Bos taurus JCHAIN, Immunoglobulin J chain

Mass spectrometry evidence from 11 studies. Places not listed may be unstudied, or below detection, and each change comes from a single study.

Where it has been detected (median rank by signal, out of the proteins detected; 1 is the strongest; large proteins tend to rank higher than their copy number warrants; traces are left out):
- Brie cheese (microbial community with Bos taurus) [no. 76 of 1400 (1 study)]
- submandibular gland [no. 120 of 3100 (1 study)]
- cottage cheese (microbial community with Bos taurus) [no. 66 of 700 (1 study)]
- kefir (microbial community with Bos taurus) [no. 75 of 390 (1 study)]
- blood plasma [no. 60 of 220 (2 studies, 40 to 80)]
- sour cream (microbial community with Bos taurus) [no. 84 of 400 (1 study)]
- milk [no. 95 of 410 (2 studies, 44 to 150)]
- milk (Bos mutus with Bos taurus) [no. 100 of 410 (1 study)]
- yogurt (microbial community with Bos taurus) [no. 120 of 580 (1 study)]
- corpus luteum [no. 1000 of 1700 (1 study)]

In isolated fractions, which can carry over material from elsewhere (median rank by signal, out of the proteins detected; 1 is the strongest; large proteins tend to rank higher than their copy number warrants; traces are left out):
- uterine fluid, extracellular vesicles [no. 48 of 1600 (2 studies, 32 to 65)]
- infant formula, extracellular vesicles [no. 31 of 480 (1 study)]
- blood serum, filter-retained particles [no. 76 of 1100 (1 study)]
- milk, extracellular vesicles [no. 87 of 500 (1 study)]
- oviduct, decellularized extracellular matrix [no. 210 of 2500 (1 study)]
- ovarian cortex, decellularized extracellular matrix [no. 280 of 1900 (1 study)]
- endometrium, decellularized extracellular matrix [no. 410 of 1900 (1 study)]
- ovarian medulla, decellularized extracellular matrix [no. 440 of 2200 (1 study)]

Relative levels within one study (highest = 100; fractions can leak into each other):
- oviduct decellularized extracellular matrix 100, ovarian cortex decellularized extracellular matrix 68, endometrium decellularized extracellular matrix 43, ovarian medulla decellularized extracellular matrix 40

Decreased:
- estrous cycle day 8-12 vs day 5-7 [corpus luteum of German Fleckvieh dairy cows]: 2x (n=8)

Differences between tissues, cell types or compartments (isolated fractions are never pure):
- endometrium vs oviduct [Bos taurus decellularized extracellular matrix]: 2.3x lower (n=10)